## Pseudomonas aeruginosa PA5061 (Poly(3-hydroxyalkanoate) granule-associated protein PhaI)

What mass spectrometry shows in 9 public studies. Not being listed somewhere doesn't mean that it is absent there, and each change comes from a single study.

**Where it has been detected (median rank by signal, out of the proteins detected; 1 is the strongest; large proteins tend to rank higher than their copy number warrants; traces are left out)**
• cultured cells (Pseudomonas aeruginosa with Pseudomonas phage phiKZ); no. 1000 of 3000 (2 studies, 940 to 1100)
• cultured cells; no. 1200 of 3300 (7 studies, 550 to 2400)

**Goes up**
• Pseudomonas aeruginosa clinical isolate LESB58 grown in cation-adjusted Mueller-Hinton broth; carbenicillin (4 h) vs untreated 4 h control: 2.9-fold (n=4)

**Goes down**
• Pseudomonas aeruginosa cultured in LB medium to early stationary phase; oxaborole-resistant mutant 10 vs wild type: 3.7-fold (n=4)

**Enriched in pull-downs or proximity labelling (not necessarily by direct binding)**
• streptavidin enrichments of D3 probe-labelled proteins from Pseudomonas aeruginosa PAO1 cells; 10 µM D3 probe enrichment vs DMSO: 2.5-fold (n=4)